Myo18a, Uncharacterized protein in Cavia porcellus

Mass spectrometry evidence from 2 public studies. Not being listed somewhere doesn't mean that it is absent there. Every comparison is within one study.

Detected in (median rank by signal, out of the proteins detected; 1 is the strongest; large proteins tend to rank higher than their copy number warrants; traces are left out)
  choroid — rank 570 of 6700 (1 study)
  sclera — rank 730 of 6100 (1 study)
  retina — rank 940 of 6600 (1 study)

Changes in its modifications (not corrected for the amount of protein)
  S1956 phosphorylation (XP_013007567.1): aortic constriction plus isoproterenol heart failure vs sham control [left ventricle free wall of guinea pig hearts]: 1.5-fold higher (n=4)
  S1960 phosphorylation (XP_013007567.1): aortic constriction plus isoproterenol heart failure vs sham control [left ventricle free wall of guinea pig hearts]: 1.5-fold higher (n=4)
  S2066 phosphorylation (XP_013007570.1): aortic constriction plus isoproterenol heart failure vs sham control [left ventricle free wall of guinea pig hearts]: 1.4-fold higher (n=4)
  S2245 phosphorylation (XP_013007567.1): aortic constriction plus isoproterenol heart failure vs sham control [left ventricle free wall of guinea pig hearts]: 1.3-fold higher (n=4)